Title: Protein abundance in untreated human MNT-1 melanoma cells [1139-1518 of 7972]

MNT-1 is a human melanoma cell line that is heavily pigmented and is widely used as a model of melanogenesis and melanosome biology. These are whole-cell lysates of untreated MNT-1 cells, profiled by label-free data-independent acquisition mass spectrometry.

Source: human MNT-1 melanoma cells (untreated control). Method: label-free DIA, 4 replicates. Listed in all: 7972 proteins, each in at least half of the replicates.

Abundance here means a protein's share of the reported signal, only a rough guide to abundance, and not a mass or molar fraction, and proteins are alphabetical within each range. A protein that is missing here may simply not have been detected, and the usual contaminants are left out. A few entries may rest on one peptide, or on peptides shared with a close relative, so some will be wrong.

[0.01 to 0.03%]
gene	description
AAMDC	Mth938 domain-containing protein
ABCB6	ATP-binding cassette sub-family B member 6
ABR	Active breakpoint cluster region-related protein
ABRAXAS2	BRISC complex subunit Abraxas 2
ACAA2	3-ketoacyl-CoA thiolase, mitochondrial
ACTR1A	Alpha-centractin
ADISSP	Adipose-secreted signaling protein
AGA	N(4)-(beta-N-acetylglucosaminyl)-L-asparaginase
AHCTF1	Protein ELYS
AIMP2	Aminoacyl tRNA synthase complex-interacting multifunctional protein 2
AK3	GTP:AMP phosphotransferase AK3, mitochondrial
ANXA4	Annexin A4
AP1B1	AP-1 complex subunit beta-1
AP1S2	AP-1 complex subunit sigma-2
AP3B1	AP-3 complex subunit beta-1
AP3D1	AP-3 complex subunit delta-1
ARAP1	Arf-GAP with Rho-GAP domain, ANK repeat and PH domain-containing protein 1
ARF6	ADP-ribosylation factor 6
ARL6IP5	PRA1 family protein 3
ARMCX3	Armadillo repeat-containing X-linked protein 3
ASNS	Asparagine synthetase [glutamine-hydrolyzing]
ATP5MK	ATP synthase F(0) complex subunit k, mitochondrial
ATP6AP1	V-type proton ATPase subunit S1
ATP6V1H	V-type proton ATPase subunit H
ATXN2L	Ataxin-2-like protein
BAG3	BAG family molecular chaperone regulator 3
BCL2L2	Bcl-2-like protein 2
BTF3	Transcription factor BTF3
BTF3L4	Transcription factor BTF3 homolog 4
BZW2	eIF5-mimic protein 1
CAP2	Adenylyl cyclase-associated protein 2
CARS1	Cysteine--tRNA ligase, cytoplasmic
CAST	Calpastatin
CBFB	Core-binding factor subunit beta
CBX1	Chromobox protein homolog 1
CD47	Leukocyte surface antigen CD47
CDH3	Cadherin-3
CDK17	Cyclin-dependent kinase 17
CEPT1	Choline/ethanolaminephosphotransferase 1
CERS2	Ceramide synthase 2
CISD2	CDGSH iron-sulfur domain-containing protein 2
CKAP5	Cytoskeleton-associated protein 5
CLPB	Mitochondrial disaggregase
CLPX	ATP-dependent clpX-like chaperone, mitochondrial
CMC2	COX assembly mitochondrial protein 2 homolog
COA3	Cytochrome c oxidase assembly factor 3 homolog, mitochondrial
COMT	Catechol O-methyltransferase
COPB1	Coatomer subunit beta
COPE	Coatomer subunit epsilon
CPSF3	Cleavage and polyadenylation specificity factor subunit 3
CSTF2	Cleavage stimulation factor subunit 2
CTNNA1	Catenin alpha-1
CTNNBL1	Beta-catenin-like protein 1
CTNND1	Catenin delta-1
CTSC	Dipeptidyl peptidase 1
CTSL	Procathepsin L
CYSTM1	Cysteine-rich and transmembrane domain-containing protein 1
DAP3	Small ribosomal subunit protein mS29
DARS2	Aspartate--tRNA ligase, mitochondrial
DAZAP1	DAZ-associated protein 1
DCTN1	Dynactin subunit 1
DCTN3	Dynactin subunit 3
DDX19A	ATP-dependent RNA helicase DDX19A
DDX39A	ATP-dependent RNA helicase DDX39A
DDX42	ATP-dependent RNA helicase DDX42
DDX46	Probable ATP-dependent RNA helicase DDX46
DDX47	Probable ATP-dependent RNA helicase DDX47
DERL1	Derlin-1
DNA2	DNA replication ATP-dependent helicase/nuclease DNA2
DNAJB11	DnaJ homolog subfamily B member 11
DNAJC3	DnaJ homolog subfamily C member 3
DNM2	Dynamin-2
DPM1	Dolichol-phosphate mannosyltransferase subunit 1
DR1	Protein Dr1
DRG1	Developmentally-regulated GTP-binding protein 1
DYNC1LI2	Cytoplasmic dynein 1 light intermediate chain 2
DYNLL1	Dynein light chain 1, cytoplasmic
DYNLL2	Dynein light chain 2, cytoplasmic
EIF2AK2	Interferon-induced, double-stranded RNA-activated protein kinase
EIF3G	Eukaryotic translation initiation factor 3 subunit G
EIF3M	Eukaryotic translation initiation factor 3 subunit M
EIF4G2	Eukaryotic translation initiation factor 4 gamma 2
EML4	Echinoderm microtubule-associated protein-like 4
EPB41L2	Band 4.1-like protein 2
EPS15	Epidermal growth factor receptor substrate 15
ERLIN2	Erlin-2
F8	Coagulation factor VIII
FAH	Fumarylacetoacetase
FAHD1	Oxaloacetate tautomerase FAHD1, mitochondrial
FAHD2A	Oxaloacetate tautomerase FAHD2A, mitochondrial
FAM162A	Protein FAM162A
FAM98B	Protein FAM98B
FDXR	NADPH:adrenodoxin oxidoreductase, mitochondrial
FHL1	Four and a half LIM domains protein 1
FN3K	Fructosamine-3-kinase
FNTA	Protein farnesyltransferase/geranylgeranyltransferase type-1 subunit alpha
FTH1	Ferritin heavy chain
FUBP3	Far upstream element-binding protein 3
GAPVD1	GTPase-activating protein and VPS9 domain-containing protein 1
GCDH	Glutaryl-CoA dehydrogenase, mitochondrial
GDF15	Growth/differentiation factor 15
GGCT	Gamma-glutamylcyclotransferase
GGH	Gamma-glutamyl hydrolase
GM2A	Ganglioside GM2 activator
GMFB	Glia maturation factor beta
GMPPB	Mannose-1-phosphate guanylyltransferase catalytic subunit beta
GNAS	Guanine nucleotide-binding protein G(s) subunit alpha isoforms XLas
GNB2	Guanine nucleotide-binding protein G(I)/G(S)/G(T) subunit beta-2
GNB4	Guanine nucleotide-binding protein subunit beta-4
GSTM4	Glutathione S-transferase Mu 4
GTPBP4	GTP-binding protein 4
GYS1	Glycogen [starch] synthase, muscle
HCFC1	Host cell factor 1
HEXB	Beta-hexosaminidase subunit beta
HGS	Hepatocyte growth factor-regulated tyrosine kinase substrate
HIGD1A	HIG1 domain family member 1A, mitochondrial
HMGB2	High mobility group protein B2
HMGN5	High mobility group nucleosome-binding domain-containing protein 5
HNRNPUL1	Heterogeneous nuclear ribonucleoprotein U-like protein 1
HSBP1	Heat shock factor-binding protein 1
HSDL2	Hydroxysteroid dehydrogenase-like protein 2
HSPB8	Heat shock protein beta-8
HSPBP1	Hsp70-binding protein 1
HYOU1	Hypoxia up-regulated protein 1
IARS2	Isoleucine--tRNA ligase, mitochondrial
IFI16	Gamma-interferon-inducible protein 16
IFT25	Intraflagellar transport protein 25 homolog
IGSF8	Immunoglobulin superfamily member 8
IMPA1	Inositol monophosphatase 1
IST1	IST1 homolog
ITGB1	Integrin beta-1
KIF5B	Kinesin-1 heavy chain
KLC2	Kinesin light chain 2
KRAS	GTPase KRas
LAMTOR1	Ragulator complex protein LAMTOR1
LAMTOR5	Ragulator complex protein LAMTOR5
LASP1	LIM and SH3 domain protein 1
LMF2	Lipase maturation factor 2
LMNB2	Lamin-B2
LNPK	Endoplasmic reticulum junction formation protein lunapark
LSM12	Protein LSM12
LSM14A	Protein LSM14 homolog A
LSM7	U6 snRNA-associated Sm-like protein LSm7
LUC7L2	Putative RNA-binding protein Luc7-like 2
LYN	Tyrosine-protein kinase Lyn
LYPLA1	Acyl-protein thioesterase 1
LZTFL1	Leucine zipper transcription factor-like protein 1
MBNL1	Muscleblind-like protein 1
MBP	Myelin basic protein
MCM3	DNA replication licensing factor MCM3
MCM5	DNA replication licensing factor MCM5
MCM6	DNA replication licensing factor MCM6
MCTS1	Malignant T-cell-amplified sequence 1
MESD	LRP chaperone MESD
MIEN1	Migration and invasion enhancer 1
MOB4	MOB-like protein phocein
MPDU1	Mannose-P-dolichol utilization defect 1 protein
MRPL45	Large ribosomal subunit protein mL45
MRPS2	Small ribosomal subunit protein uS2m
MRPS23	Small ribosomal subunit protein mS23
MRTO4	mRNA turnover protein 4 homolog
MSH6	DNA mismatch repair protein Msh6
MSTO1	Protein misato homolog 1
MTDH	Protein LYRIC
MTX1	Metaxin-1
MYH14	Myosin-14
MYO5A	Unconventional myosin-Va
NAE1	NEDD8-activating enzyme E1 regulatory subunit
NCBP1	Nuclear cap-binding protein subunit 1
NDUFA11	NADH dehydrogenase [ubiquinone] 1 alpha subcomplex subunit 11
NDUFA9	NADH dehydrogenase [ubiquinone] 1 alpha subcomplex subunit 9, mitochondrial
NDUFAF3	NADH dehydrogenase [ubiquinone] 1 alpha subcomplex assembly factor 3
NDUFAF4	NADH dehydrogenase [ubiquinone] 1 alpha subcomplex assembly factor 4
NDUFB1	NADH dehydrogenase [ubiquinone] 1 beta subcomplex subunit 1
NDUFB3	NADH dehydrogenase [ubiquinone] 1 beta subcomplex subunit 3
NDUFB5	NADH dehydrogenase [ubiquinone] 1 beta subcomplex subunit 5, mitochondrial
NDUFB6	NADH dehydrogenase [ubiquinone] 1 beta subcomplex subunit 6
NDUFC2	NADH dehydrogenase [ubiquinone] 1 subunit C2
NDUFS5	NADH dehydrogenase [ubiquinone] iron-sulfur protein 5
NDUFS7	NADH dehydrogenase [ubiquinone] iron-sulfur protein 7, mitochondrial
NDUFS8	NADH dehydrogenase [ubiquinone] iron-sulfur protein 8, mitochondrial
NIBAN2	Protein Niban 2
NIT2	Omega-amidase NIT2
NPLOC4	Nuclear protein localization protein 4 homolog
NPM3	Nucleoplasmin-3
NUCB1	Nucleobindin-1
NUCB2	Nucleobindin-2
NUDT4	Diphosphoinositol polyphosphate phosphohydrolase 2
NUP37	Nucleoporin Nup37
OAS3	2'-5'-oligoadenylate synthase 3
OCIAD1	OCIA domain-containing protein 1
OCRL	Inositol polyphosphate 5-phosphatase OCRL
OGDH	2-oxoglutarate dehydrogenase complex component E1
OGFR	Opioid growth factor receptor
OGT	UDP-N-acetylglucosamine--peptide N-acetylglucosaminyltransferase 110 kDa subunit
OPA1	Dynamin-like GTPase OPA1, mitochondrial
OPTN	Optineurin
OSBP	Oxysterol-binding protein 1
OSBPL8	Oxysterol-binding protein-related protein 8
OSBPL9	Oxysterol-binding protein-related protein 9
OSTM1	Osteopetrosis-associated transmembrane protein 1
PAK1	Serine/threonine-protein kinase PAK 1
PBDC1	Protein PBDC1
PBK	Lymphokine-activated killer T-cell-originated protein kinase
PCBD1	Pterin-4-alpha-carbinolamine dehydratase
PDCD6	Programmed cell death protein 6
PDE12	2',5'-phosphodiesterase 12
PFDN4	Prefoldin subunit 4
PLBD2	Putative phospholipase B-like 2
PLP2	Proteolipid protein 2
PLPBP	Pyridoxal phosphate homeostasis protein
PMVK	Phosphomevalonate kinase
PNKD	Probable thioesterase PNKD
PNPLA6	Patatin-like phospholipase domain-containing protein 6
PNPT1	Polyribonucleotide nucleotidyltransferase 1, mitochondrial
POLR2L	DNA-directed RNA polymerases I, II, and III subunit RPABC5
PPA2	Inorganic pyrophosphatase 2, mitochondrial
PPIH	Peptidyl-prolyl cis-trans isomerase H
PPP4C	Serine/threonine-protein phosphatase 4 catalytic subunit
PPP4R1	Serine/threonine-protein phosphatase 4 regulatory subunit 1
PRPF8	Pre-mRNA-processing-splicing factor 8
PRPS1	Ribose-phosphate pyrophosphokinase 1
PRPSAP1	Phosphoribosyl pyrophosphate synthase-associated protein 1
PRRC2C	Protein PRRC2C
PSMD4	26S proteasome non-ATPase regulatory subunit 4
PSPC1	Paraspeckle component 1
PSPH	Phosphoserine phosphatase
PTGES2	Prostaglandin E synthase 2
PTMS	Parathymosin
PTPA	Serine/threonine-protein phosphatase 2A activator
PTPN1	Tyrosine-protein phosphatase non-receptor type 1
PTRH2	Peptidyl-tRNA hydrolase 2, mitochondrial
PWP1	Periodic tryptophan protein 1 homolog
QARS1	Glutamine--tRNA ligase
QKI	KH domain-containing RNA-binding protein QKI
QPRT	Nicotinate-nucleotide pyrophosphorylase [carboxylating]
RANBP10	Ran-binding protein 10
RBBP9	Serine hydrolase RBBP9
RBM25	RNA-binding protein 25
RBM28	RNA-binding protein 28
RBM39	RNA-binding protein 39
RBM4	RNA-binding protein 4
REEP5	Receptor expression-enhancing protein 5
RFC4	Replication factor C subunit 4
RHOC	Rho-related GTP-binding protein RhoC
RIC8A	Chaperone Ric-8A
RNPEP	Aminopeptidase B
ROCK1	Rho-associated protein kinase 1
ROMO1	Reactive oxygen species modulator 1
RPA1	Replication protein A 70 kDa DNA-binding subunit
RPL29	Large ribosomal subunit protein eL29
RPRD1B	Regulation of nuclear pre-mRNA domain-containing protein 1B
RRAGC	Ras-related GTP-binding protein C
RTN3	Reticulon-3
RUFY1	RUN and FYVE domain-containing protein 1
SAP18	Histone deacetylase complex subunit SAP18
SAR1B	Small COPII coat GTPase SAR1B
SCCPDH	Saccharopine dehydrogenase-like oxidoreductase
SEC23A	Protein transport protein Sec23A
SEC31A	Protein transport protein Sec31A
SEPHS1	Selenide, water dikinase 1
SF1	Splicing factor 1
SH3BGRL3	SH3 domain-binding glutamic acid-rich-like protein 3
SHTN1	Shootin-1
SKIC8	Superkiller complex protein 8
SLC25A11	Mitochondrial 2-oxoglutarate/malate carrier protein
SLC25A24	Mitochondrial adenyl nucleotide antiporter SLC25A24
SLIRP	SRA stem-loop-interacting RNA-binding protein, mitochondrial
SMAP	Small acidic protein
SMARCA5	SWI/SNF-related matrix-associated actin-dependent regulator of chromatin subfamily A member 5
SMC2	Structural maintenance of chromosomes protein 2
SMC4	Structural maintenance of chromosomes protein 4
SMU1	WD40 repeat-containing protein SMU1
SNRPD1	Small nuclear ribonucleoprotein Sm D1
SPCS2	Signal peptidase complex subunit 2
SPR	Sepiapterin reductase
SRBD1	S1 RNA-binding domain-containing protein 1
SRPRB	Signal recognition particle receptor subunit beta
SRRT	Serrate RNA effector molecule homolog
SRSF4	Serine/arginine-rich splicing factor 4
STAM	Signal transducing adapter molecule 1
STT3A	Dolichyl-diphosphooligosaccharide--protein glycosyltransferase subunit STT3A
SUCLA2	Succinate--CoA ligase [ADP-forming] subunit beta, mitochondrial
SUGT1	Protein SGT1 homolog
SUPT16H	FACT complex subunit SPT16
TARDBP	TAR DNA-binding protein 43
TCEA1	Transcription elongation factor A protein 1
TECR	Very-long-chain enoyl-CoA reductase
TFAM	Transcription factor A, mitochondrial
THOC3	THO complex subunit 3
TIGAR	Fructose-2,6-bisphosphatase TIGAR
TIMM44	Mitochondrial import inner membrane translocase subunit TIM44
TJP1	Tight junction protein 1
TM9SF3	Transmembrane 9 superfamily member 3
TMED2	Transmembrane emp24 domain-containing protein 2
TOMM5	Mitochondrial import receptor subunit TOM5 homolog
TOMM70	Mitochondrial import receptor subunit TOM70
TOR1AIP1	Torsin-1A-interacting protein 1
TPPP	Tubulin polymerization-promoting protein
TRA2A	Transformer-2 protein homolog alpha
TTC1	Tetratricopeptide repeat protein 1
TTLL12	Tubulin--tyrosine ligase-like protein 12
TUBG1	Tubulin gamma-1 chain
TXLNA	Alpha-taxilin
TYMS	Thymidylate synthase
UBA3	NEDD8-activating enzyme E1 catalytic subunit
UBE2Z	Ubiquitin-conjugating enzyme E2 Z
UBXN4	UBX domain-containing protein 4
UCHL5	Ubiquitin carboxyl-terminal hydrolase isozyme L5
UFC1	Ubiquitin-fold modifier-conjugating enzyme 1
UGGT1	UDP-glucose:glycoprotein glucosyltransferase 1
UMPS	Uridine 5'-monophosphate synthase
UPF1	Regulator of nonsense transcripts 1
URM1	Ubiquitin-related modifier 1
VTA1	Vacuolar protein sorting-associated protein VTA1 homolog
WARS1	Tryptophan--tRNA ligase, cytoplasmic
WRNIP1	ATPase WRNIP1
YBX3	Y-box-binding protein 3
ZMPSTE24	CAAX prenyl protease 1 homolog

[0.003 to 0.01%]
gene	protein name
AP3S1	AP-3 complex subunit sigma-1
CARM1	Histone-arginine methyltransferase CARM1
CELF1	CUGBP Elav-like family member 1
CMBL	Carboxymethylenebutenolidase homolog
CPSF7	Cleavage and polyadenylation specificity factor subunit 7
DDX18	ATP-dependent RNA helicase DDX18
DENND4B	DENN domain-containing protein 4B
DENR	Density-regulated protein
DPYSL3	Dihydropyrimidinase-related protein 3
DTD1	D-aminoacyl-tRNA deacylase 1
EHD1	EH domain-containing protein 1
EIF2A	Eukaryotic translation initiation factor 2A
EMC1	ER membrane protein complex subunit 1
EPRS1	Bifunctional glutamate/proline--tRNA ligase
FAF1	FAS-associated factor 1
GIPC1	PDZ domain-containing protein GIPC1
GK	Glycerol kinase
GORASP2	Golgi reassembly-stacking protein 2
JPT1	Jupiter microtubule associated homolog 1
KIF23	Kinesin-like protein KIF23
KIF2A	Kinesin-like protein KIF2A
MAPK3	Mitogen-activated protein kinase 3
MCM7	DNA replication licensing factor MCM7
MITF	Microphthalmia-associated transcription factor
MLIP	Muscular LMNA-interacting protein
MRPL19	Large ribosomal subunit protein bL19m
MRPL37	Large ribosomal subunit protein mL37
MRPL50	Large ribosomal subunit protein mL50
MSH2	DNA mismatch repair protein Msh2
NCBP2	Nuclear cap-binding protein subunit 2
NDUFA10	NADH dehydrogenase [ubiquinone] 1 alpha subcomplex subunit 10, mitochondrial
NIPSNAP1	Protein NipSnap homolog 1
NR4A3	Nuclear receptor subfamily 4 group A member 3
NUFIP2	FMR1-interacting protein NUFIP2
OXCT1	Succinyl-CoA:3-ketoacid coenzyme A transferase 1, mitochondrial
PACSIN2	Protein kinase C and casein kinase substrate in neurons protein 2
PCDHA6	Protocadherin alpha-6
PCYT1A	Choline-phosphate cytidylyltransferase A
PCYT2	Ethanolamine-phosphate cytidylyltransferase
PIN1	Peptidyl-prolyl cis-trans isomerase NIMA-interacting 1
PITPNB	Phosphatidylinositol transfer protein beta isoform
PRRC1	Protein PRRC1
PTBP3	Polypyrimidine tract-binding protein 3
QTRT2	Queuine tRNA-ribosyltransferase accessory subunit 2
RAB1A	Ras-related protein Rab-1A
RAB5A	Ras-related protein Rab-5A
RBM12	RNA-binding protein 12
RNMT	mRNA cap guanine-N(7) methyltransferase
SEPTIN11	Septin-11
SPCS1	Signal peptidase complex subunit 1
TBL3	Transducin beta-like protein 3
TIMM8A	Mitochondrial import inner membrane translocase subunit Tim8 A
TMEM167A	Protein kish-A
TUT4	Terminal uridylyltransferase 4
TXNDC12	Thioredoxin domain-containing protein 12
UBE2C	Ubiquitin-conjugating enzyme E2 C
UBL5	Ubiquitin-like protein 5
UNC45A	Protein unc-45 homolog A
WDR77	Methylosome protein WDR77
XPOT	Exportin-T
ZNF326	DBIRD complex subunit ZNF326